Glo1 Glyoxalase I, Drosophila melanogaster

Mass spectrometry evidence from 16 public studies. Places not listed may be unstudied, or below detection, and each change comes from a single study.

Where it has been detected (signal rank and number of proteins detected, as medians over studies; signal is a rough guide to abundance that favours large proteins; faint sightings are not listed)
* S2R+ cells | #440 of 4200 (1 study)
* whole body | #710 of 4300 (2 studies, 710 to 720)
* head | #830 of 5100 (2 studies, 740 to 920)
* embryo | #480 of 1600 (1 study)
* midgut | #500 of 1400 (3 studies, 410 to 580)
* prepupa | #1200 of 6900 (1 study)
* S2 cells (Drosophila melanogaster with Cricket paralysis virus) | #680 of 1400 (1 study)
* S2 cells | #700 of 1400 (1 study)
* larva | #1400 of 5100 (2 studies, 1300 to 1500)
* testis | #2100 of 5700 (1 study)
* flight muscle | #1400 of 2200 (1 study)

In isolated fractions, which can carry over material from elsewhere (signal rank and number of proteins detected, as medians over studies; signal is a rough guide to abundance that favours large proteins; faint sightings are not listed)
* L2-4 cells, cytoplasm | #340 of 3300 (1 study)
* L2-4 cells, membranes | #530 of 3900 (1 study)
* L2-4 cells, soluble nuclear extract | #680 of 3800 (1 study)
* L2-4 cells, chromatin | #730 of 3400 (1 study)

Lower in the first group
* dissected guts of adult male Drosophila melanogaster; P. entomophila infection (16 h) vs uninfected: 1.7-fold (n=5)
* dissected guts of adult female Drosophila melanogaster; P. entomophila infection (16 h) vs uninfected: 2.6-fold (n=5)
* indirect flight muscles of adult Drosophila melanogaster; salm knockdown vs wild type: 2.1-fold (n=2)